# Paracoccidioides brasiliensis PADG_03325 60S ribosomal protein L21-A [C1G820]

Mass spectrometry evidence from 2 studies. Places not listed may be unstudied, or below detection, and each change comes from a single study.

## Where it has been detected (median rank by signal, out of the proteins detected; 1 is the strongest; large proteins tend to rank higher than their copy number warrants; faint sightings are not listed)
  cultured cells | rank 630 of 1800 (1 study)
  yeast cells | rank 720 of 1200 (1 study)

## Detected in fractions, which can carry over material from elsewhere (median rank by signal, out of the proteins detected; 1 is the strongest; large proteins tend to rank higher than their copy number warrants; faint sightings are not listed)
  cultured cells, extracellular vesicles | rank 110 of 660 (1 study)